Proteins co-purifying with FLAG-tagged POLR3B R103H versus wild-type POLR3B in human HEK293 cells

POLR3B is the second-largest subunit of RNA polymerase III. Its R103H substitution causes POLR3-related (4H) hypomyelinating leukodystrophy. HEK293 cells were transiently transfected with FLAG-tagged wild-type or R103H POLR3B and treated with DMSO vehicle for 20 h. Anti-FLAG pull-downs were compared to see how the variant changes the subunit's partners.

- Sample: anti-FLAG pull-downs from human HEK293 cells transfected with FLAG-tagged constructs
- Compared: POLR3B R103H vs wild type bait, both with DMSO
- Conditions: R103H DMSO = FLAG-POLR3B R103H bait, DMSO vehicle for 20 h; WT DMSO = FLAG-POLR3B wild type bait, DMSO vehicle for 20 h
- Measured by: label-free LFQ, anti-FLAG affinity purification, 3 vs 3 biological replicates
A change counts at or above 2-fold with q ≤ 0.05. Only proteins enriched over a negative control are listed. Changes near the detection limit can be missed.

Of 668 proteins tested, 26 were higher and 21 lower in “R103H DMSO” than in “WT DMSO”.

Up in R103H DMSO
- CKB – Creatine kinase B-type [3.8x]
- PSMA2 – Proteasome subunit alpha type-2 [3.6x]
- PFN1 – Profilin-1 [3.2x]
- HMGN2 – Non-histone chromosomal protein HMG-17 [3x]
- PSMA6 – Proteasome subunit alpha type-6 [2.8x]
- MDH2 – Malate dehydrogenase, mitochondrial [2.7x]
- XRCC6 – X-ray repair cross-complementing protein 6 [2.7x]
- ENO1 – Alpha-enolase [2.6x]
- CCT2 – T-complex protein 1 subunit beta [2.5x]
- HSP90AA1 – Heat shock protein HSP 90-alpha [2.4x]
- RANBP1 – Ran-specific GTPase-activating protein [2.4x]
- TPI1 – Triosephosphate isomerase [2.4x]
- PSMB6 – Proteasome subunit beta type-6 [2.3x]
- HERC1 – Probable E3 ubiquitin-protein ligase HERC1 [2.3x]
- PSMA5 – Proteasome subunit alpha type-5 [2.1x]
- PKM – Pyruvate kinase PKM [2.1x]
- CLPP – ATP-dependent Clp protease proteolytic subunit, mitochondrial [2.1x]
- HNRNPD – Heterogeneous nuclear ribonucleoprotein D0 [2.1x]
- STIP1 – Stress-induced-phosphoprotein 1 [2.1x]
- PSMB2 – Proteasome subunit beta type-2 [2.1x]
- CCT5 – T-complex protein 1 subunit epsilon [2x]
- HSP90AB1 – Heat shock protein HSP 90-beta [2x]

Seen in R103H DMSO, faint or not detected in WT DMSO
- PSMD7 – 26S proteasome non-ATPase regulatory subunit 7 [3/3 replicates]
- TUBB2A – Tubulin beta-2A chain [3/3 replicates]
- PGK1 – Phosphoglycerate kinase 1 [3/3 replicates]
- PGAM1/PGAM2 – Phosphoglycerate mutase 1 [3/3 replicates]

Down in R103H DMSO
- POLR3C – DNA-directed RNA polymerase III subunit RPC3 [86x]
- POLR3A – DNA-directed RNA polymerase III subunit RPC1 [12x]
- POLR2H – DNA-directed RNA polymerases I, II, and III subunit RPABC3 [5.9x]
- POLR1D – DNA-directed RNA polymerases I and III subunit RPAC2 [5.6x]
- POLR2E – DNA-directed RNA polymerases I, II, and III subunit RPABC1 [5.2x]
- GPN3 – GPN-loop GTPase 3 [4.2x]
- POLR1C – DNA-directed RNA polymerases I and III subunit RPAC1 [3.9x]
- POLR2L – DNA-directed RNA polymerases I, II, and III subunit RPABC5 [3.1x]
- POLR3E – DNA-directed RNA polymerase III subunit RPC5 [3.1x]
- POLR3D – DNA-directed RNA polymerase III subunit RPC4 [3x]
- POLR3K – DNA-directed RNA polymerase III subunit RPC10 [2.8x]
- RPL35A – Large ribosomal subunit protein eL33 [2.8x]
- TUBA1C – Tubulin alpha-1C chain [2.4x]
- GPN1 – GPN-loop GTPase 1 [2.4x]
- POLR2K – DNA-directed RNA polymerases I, II, and III subunit RPABC4 [2.1x]
- RPL23 – Large ribosomal subunit protein uL14 [2.1x]
- ANXA2/ANXA2P2 – Annexin A2 [2x]

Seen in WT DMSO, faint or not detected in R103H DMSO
- POLR3H – DNA-directed RNA polymerase III subunit RPC8 [3/3 replicates]
- CRCP – DNA-directed RNA polymerase III subunit RPC9 [3/3 replicates]
- POLR3F – DNA-directed RNA polymerase III subunit RPC6 [3/3 replicates]
- RPL36 – Large ribosomal subunit protein eL36 [3/3 replicates]

Many RNA polymerase III subunits co-purify less with the mutant, including POLR3C, POLR3A, POLR1C, POLR1D, POLR3E, POLR3D and POLR3K, together with the assembly GTPases GPN1 and GPN3. POLR3H, CRCP and POLR3F were not detected with the mutant. In their place, proteasome subunits, CCT chaperonin subunits, HSP90 and glycolytic enzymes are increased, consistent with a poorly assembled subunit directed toward quality control.